Title: Homo sapiens WWC2 (Protein WWC2)

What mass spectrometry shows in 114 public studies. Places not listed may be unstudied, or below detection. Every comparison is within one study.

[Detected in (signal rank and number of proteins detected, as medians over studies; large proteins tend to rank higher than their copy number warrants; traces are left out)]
ovarian clear cell carcinoma cells: no. 1200 of 6100 (1 study)
renal proximal tubular epithelial cells (Homo sapiens with BK polyomavirus): no. 1600 of 7500 (1 study)
renal proximal tubular epithelial cells: no. 1700 of 7500 (1 study)
cancer cell lines: no. 1800 of 7300 (1 study)
D283 Med cells: no. 2100 of 9600 (1 study)
fibroblasts (Homo sapiens with Murine respirovirus): no. 2000 of 7300 (1 study)
kidney tubular epithelial cells: no. 2400 of 9200 (1 study)
soleus muscle: no. 2000 of 5800 (1 study)
neutrophils: no. 1500 of 2500 (1 study)
osteosarcoma cells: no. 2700 of 7100 (1 study)
ARPE-19 cells: no. 2900 of 8300 (1 study)
giant cell tumor of bone cells: no. 2700 of 7000 (1 study)
bone marrow mesenchymal stem cells: no. 2800 of 7100 (1 study)
heart left ventricle: no. 2600 of 5500 (1 study)
foreskin fibroblasts: no. 3100 of 7200 (1 study)
MRC-5 cells (Homo sapiens with Simian adenovirus Y25 with Severe acute respiratory syndrome coronavirus 2): no. 2800 of 5900 (1 study)
THP-1 macrophages: no. 3000 of 7100 (1 study)
A2780 cells: no. 3200 of 7600 (2 studies, 2000 to 4400)
THP-1 macrophages (Homo sapiens with Vaccinia virus): no. 3100 of 7200 (1 study)
OVCAR-8 cells: no. 3100 of 6600 (1 study)
MRC-5 cells: no. 2900 of 5900 (1 study)
NCI-H1650 cells: no. 2200 of 3300 (1 study)
293T cells (Homo sapiens with Severe acute respiratory syndrome coronavirus 2): no. 3400 of 7600 (1 study)
293T cells: no. 3400 of 7600 (1 study)
OV81.2 cells: no. 3300 of 7200 (1 study)
SEM cells: no. 3600 of 8100 (1 study)
osteoblasts: no. 3300 of 7100 (1 study)
A-498 cells: no. 3500 of 7400 (1 study)
Huh7 cells (Homo sapiens with Severe acute respiratory syndrome coronavirus 2): no. 3600 of 7600 (1 study)
aortic smooth muscle cells: no. 3100 of 5300 (1 study)
iPSC-derived retinal pigment epithelium: no. 3700 of 7600 (1 study)
HFFF2 cells: no. 3500 of 6700 (1 study)
WM239A cells: no. 3600 of 7200 (1 study)
pancreatic islets: no. 2900 of 4700 (1 study)
OV231 cells: no. 3600 of 7200 (1 study)
urothelial cells (Homo sapiens with BK polyomavirus): no. 3700 of 7500 (1 study)
urothelial cells: no. 3700 of 7500 (1 study)
hTERT RPE-1 cells: no. 3800 of 7800 (2 studies, 3000 to 4600)
germinal vesicle oocytes: no. 3400 of 6000 (1 study)
1BR3-hTERT cells: no. 3800 of 7400 (1 study)
SH-SY5Y cells: no. 4200 of 8900 (2 studies, 3000 to 5400)
HEL cells: no. 3300 of 5500 (1 study)
PEO1 cells: no. 3600 of 6300 (1 study)
PANC-1 cells: no. 4000 of 7800 (1 study)
Huh7 cells: no. 4500 of 9800 (3 studies, 3700 to 5700)
mesangial cells: no. 3800 of 6800 (1 study)
HFFF-TERT fibroblasts (Homo sapiens with Vaccinia virus): no. 3800 of 6900 (2 studies, 3600 to 4000)
K562 cells: no. 4100 of 7700 (2 studies, 3600 to 4600)
blastocyst: no. 3600 of 5800 (1 study)
HT-1080 cells: no. 4500 of 8900 (1 study)
embryoid bodies: no. 4100 of 7200 (1 study)
HEK293T cells: no. 4300 of 7800 (1 study)
U2OS cells: no. 4300 of 7800 (6 studies, 2900 to 6700)
valve interstitial cells: no. 4400 of 7600 (1 study)
HUVEC-CS cells: no. 3900 of 5900 (1 study)
embryonic stem cells: no. 4800 of 9000 (3 studies, 3100 to 6400)
GAMG cells: no. 4200 of 6600 (1 study)
trophectoderm-like cells: no. 4900 of 8600 (1 study)
HAP1 cells: no. 4500 of 7400 (6 studies, 3100 to 5700)
HFFF2 cells (Homo sapiens with Human betaherpesvirus 5): no. 4300 of 6800 (1 study)
lentoid bodies: no. 5000 of 8700 (1 study)
Jurkat cells: no. 4200 of 6200 (1 study)
SK-N-BE(2) cells: no. 4200 of 6000 (1 study)
SaOS-2 cells: no. 4500 of 7000 (1 study)
KBM-7 cells: no. 4800 of 7500 (1 study)
lung: no. 5500 of 9800 (2 studies, 4800 to 6100)
RKO cells: no. 4700 of 7100 (2 studies, 4500 to 4900)
cholangiocytes: no. 4800 of 7500 (1 study)
induced pluripotent stem cells: no. 5000 of 7800 (7 studies, 3300 to 5600)
LM2 cells: no. 4800 of 7100 (1 study)
HepG2 cells: no. 5300 of 8400 (4 studies, 4900 to 6600)
IMR-90 cells: no. 5400 of 8500 (1 study)
endothelial colony forming cells: no. 5400 of 8300 (1 study)
prefrontal cortex: no. 5500 of 8500 (1 study)
MDA-MB-231 cells: no. 5800 of 9300 (5 studies, 3800 to 6200)
A549 cells: no. 5500 of 8300 (2 studies, 5000 to 6000)
OVCAR-3 cells: no. 5800 of 8700 (2 studies, 5000 to 6700)
1321N1 cells: no. 7600 of 11000 (1 study)

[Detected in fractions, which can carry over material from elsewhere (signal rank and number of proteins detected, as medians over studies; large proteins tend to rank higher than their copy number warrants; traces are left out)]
MCF-12F cells, mitochondria: no. 190 of 2100 (1 study)
T47D cells, mitochondria: no. 210 of 2100 (1 study)
MDA-MB-231 cells, mitochondria: no. 240 of 2100 (1 study)
fibroblasts, cytosol: no. 1700 of 6100 (1 study)

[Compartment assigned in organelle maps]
cytosol, including cytoskeleton: MCF7 cells
ribosome: SGBS adipocytes
cytosol: SGBS preadipocytes

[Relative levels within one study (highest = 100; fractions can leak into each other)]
bone cancer cell lines 100, autonomic ganglia cancer cell lines 98, kidney cancer cell lines 92, pleura cancer cell lines 80, down to haematopoietic and lymphoid cancer cell lines 27
CAL-51 cells 100, HCC38 cells 61, MDA-MB-157 cells 48, BT-20 cells 47, down to MCF7 cells 20
MDA-MB-231 cells 100, BT-549 cells 69, SUM185PE cells 57, HCC1599 cells 49, down to MDA-MB-468 cells 31
foreskin fibroblasts 100, induced pluripotent stem cells 80, embryoid bodies 54
induced pluripotent stem cells 100, RKO cells 22, HT-29 cells 17

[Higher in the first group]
alpha variant SARS-CoV-2 (7 days) vs not infected — human Calu-3 lung adenocarcinoma cells — 1.4-fold (n=3)
gefitinib-resistant HCC827/GR vs parental HCC827 — human HCC827 lung adenocarcinoma cells — 8.2-fold (n=3)
elesclomol with CuCl2 vs vehicle (DMSO) — human HT-1080 fibrosarcoma cells — 1.4-fold (n=3)
DMAG-17 (3 days) vs untreated — proliferative early-passage human IMR90 lung fibroblasts — 1.7-fold (n=3)
iPSC 201B7 vs parental dermal fibroblasts — human induced pluripotent stem cells 201B7 vs human dermal fibroblasts HDF1388 in culture — 1.5-fold (n=3)
day 4 of differentiation vs day 0 iPSCs — human Ff-I01 iPSCs differentiated into hepatocyte-like cells in 2D culture — 1.5-fold (n=2)
imatinib-resistant ImR vs parental K562, both drug-free — human K562 chronic myeloid leukemia cells and their imatinib-resistant derivative ImR — 1.5-fold (n=4)

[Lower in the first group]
6 Gy irradiation (48 h) vs untreated, in PBRM1 knockout cells — human 1BR3-hTERT immortalized fibroblasts — 1.5-fold (n=2)
cortical organoids (IDMA medium) vs undifferentiated iPSCs — 10-week cortical organoids differentiated from human induced pluripotent stem cells vs human induced pluripotent stem cells (UCLiOO017-A-1 line) — quantified only in iPSC (n=3)
embryoid bodies vs iPSCs — embryoid bodies differentiated from human hi12 iPSCs vs human hi12 induced pluripotent stem cells — 1.5-fold (n=3)
MVA infection with cytosine arabinoside (18 h) vs mock-infected — human HFFF-TERT telomerase-immortalised foreskin fibroblasts — 1.4-fold (n=2)
narciclasine (24 h) vs DMSO — human HMC3 microglial cells — 2-fold (n=3)
day 1 vs day 0 of neuronal differentiation — H9 human embryonic stem cells differentiating into induced neurons by NGN2 induction — 1.6-fold (n=2)
day 2 vs day 0 of neuronal differentiation — H9 human embryonic stem cells differentiating into induced neurons by NGN2 induction — 2.7-fold (n=2)
day 4 vs day 0 of neuronal differentiation — H9 human embryonic stem cells differentiating into induced neurons by NGN2 induction — 3.2-fold (n=2)
day 6 vs day 0 of neuronal differentiation — H9 human embryonic stem cells differentiating into induced neurons by NGN2 induction — 4.7-fold (n=2); this study has 3 more such comparisons
day 7 of neuronal induction vs undifferentiated iPSCs — human iPSC-derived cells carrying doxycycline-inducible NGN2, cultured feeder-free — quantified only in iPSC (n=3)
day 14 of neuronal induction vs undifferentiated iPSCs — human iPSC-derived cells carrying doxycycline-inducible NGN2, cultured feeder-free — quantified only in iPSC (n=3)
day 17 of differentiation vs day 0 — human induced pluripotent stem cells differentiated into keratinocytes in culture — 1.6-fold (n=5)
day 3 of neuronal differentiation vs undifferentiated iPSCs — human KOLF2.1J iPSCs differentiated into neurons in culture — 5.6-fold (n=5)
day 5 vs day 0 of doxycycline-induced NGN3 differentiation — human NGN3-inducible iPSC-derived neurons (NGN3m line) differentiated in culture — quantified only in Day 0 (n=3)
day 5 vs day 3 of doxycycline-induced NGN3 differentiation — human NGN3-inducible iPSC-derived neurons (NGN3m line) differentiated in culture — quantified only in Day 3 (n=3)
day 11 of differentiation vs day 0 iPSCs — human Ff-I01 iPSCs differentiated into hepatocyte-like cells in 2D culture — 1.4-fold (n=3)
day 17 of differentiation vs day 0 iPSCs — human Ff-I01 iPSCs differentiated into hepatocyte-like cells in 2D culture — 1.7-fold (n=2)
pitavastatin (24 h) vs DMSO, in LacZ-expressing cells — chronically BRAF-inhibitor adapted human K029A melanoma cells — 1.8-fold (n=3)
A-83-01 vs no inhibitor, both with TGFb — human LX2 hepatic stellate cells — 1.7-fold (n=3)
PRLX-93936 (500 nM, 10 h) vs DMSO — human PANC-1 pancreatic cancer cells — 1.7-fold (n=3)

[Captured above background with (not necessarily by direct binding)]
YAP1 antibody IP in parental cells vs YAP1 antibody IP in YAP1 knockout cells — endogenous immunopurifications from human HEK293A cells — quantified only in YAP1 IP (n=3)
FLAG-YAP S127A pull-down vs GFP control pull-down — anti-FLAG pull-downs from human umbilical vein endothelial cells (HUVECs) transduced with adenovirus — 130-fold (n=3)
TYK2-TurboID vs TurboID-GFP-NES, no IFN-α2 — streptavidin pull-downs of biotinylated proteins from human MRC-5/hTERT lung fibroblasts expressing TurboID fusions — quantified only in TYK2 0 min (n=3)
TYK2-TurboID vs TurboID-GFP-NES, both with IFN-α2 for 20 min — streptavidin pull-downs of biotinylated proteins from human MRC-5/hTERT lung fibroblasts expressing TurboID fusions — quantified only in TYK2 20 min (n=3)

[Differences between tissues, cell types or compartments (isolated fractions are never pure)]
HT-29 cells vs iPSCs — Homo sapiens — 5.6-fold lower (n=3)
RKO cells vs iPSCs — Homo sapiens — 4.3-fold lower (n=3)

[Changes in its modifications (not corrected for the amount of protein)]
S1022 phosphorylation (Q6AWC2): cisplatin for 24 h vs untreated, V5 control cells — human OVCAR5 ovarian cancer cells — quantified only in V5 cisplatin 24h (n=4)
S1022 phosphorylation (Q6AWC2): USP7 inhibitor (4 h) vs untreated — human retinal pigment epithelial cells — 1.5-fold lower (n=2)
S1022 phosphorylation (Q6AWC2): okadaic acid vs untreated — human retinal pigment epithelial cells — 1.5-fold lower (n=3)
S262 phosphorylation (Q6AWC2): 10% serum (10 min) vs untreated — human ML-1 cells — 2.2-fold lower (n=4)
S269 phosphorylation (Q6AWC2): 10% serum (10 min) vs untreated — human cardiac myocytes (HCM) in culture — 3.1-fold lower (n=4)
S269 phosphorylation (Q6AWC2): DYRK1B-SFB overexpression (doxycycline, 36 h) vs DYRK1B control line — human RPE1 epithelial cells — 1.5-fold higher (n=2)
S985 phosphorylation (Q6AWC2): Prostetin (250 nM, 1 h) vs DMSO, both stimulated with bFGF — human D425 medulloblastoma cells — 1.4-fold higher (n=3)
S985 phosphorylation (Q6AWC2): 4 days vs 0 min of differentiation — human pluripotent stem cells differentiating into cerebral organoids — 1.4-fold higher (n=4)
S985 phosphorylation (Q6AWC2): 8 days vs 0 min of differentiation — human pluripotent stem cells differentiating into cerebral organoids — 1.4-fold higher (n=4)
T1004 phosphorylation (Q6AWC2): CT45 siRNA vs control siRNA, untreated — human 59M ovarian cancer cells — 1.8-fold lower (n=4)
T1004 phosphorylation (Q6AWC2): DYRK1A(WT)-SFB overexpression vs parental — human RPE-1 retinal pigment epithelial cells — 1.7-fold higher (n=4)
T1004 phosphorylation (Q6AWC2): kinase-dead DYRK1A(K188R)-SFB vs wild-type DYRK1A-SFB overexpression — human RPE-1 retinal pigment epithelial cells — 1.8-fold lower (n=4)
T1004 phosphorylation (Q6AWC2): differentiated adipocytes (solvent) vs preadipocytes — differentiated human SGBS adipocytes at day 12 vs human SGBS preadipocytes — 3.8-fold lower (n=4)
T533 phosphorylation (Q6AWC2): cisplatin for 24 h vs untreated, V5 control cells — human OVCAR5 ovarian cancer cells — quantified only in V5 untreated (n=4)